== Oryza sativa Os12g0138900 2-isopropylmalate synthase ==

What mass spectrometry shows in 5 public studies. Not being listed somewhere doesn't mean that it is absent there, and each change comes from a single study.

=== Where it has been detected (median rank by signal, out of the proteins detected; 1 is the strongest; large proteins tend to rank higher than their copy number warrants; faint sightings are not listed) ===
• seedling	#500 of 4200 (1 study)
• seed	#980 of 6000 (1 study)
• cultured cells	#1200 of 1900 (1 study)
• leaf	#2800 of 7700 (2 studies, 2600 to 2900)

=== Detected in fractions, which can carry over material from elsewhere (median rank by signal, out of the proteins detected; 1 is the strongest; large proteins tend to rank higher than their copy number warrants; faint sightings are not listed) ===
• mature grain, starch granules	#66 of 1200 (1 study)

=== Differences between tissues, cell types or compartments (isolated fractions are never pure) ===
• seed vs leaf — Oryza sativa — 3.9× higher (n=3)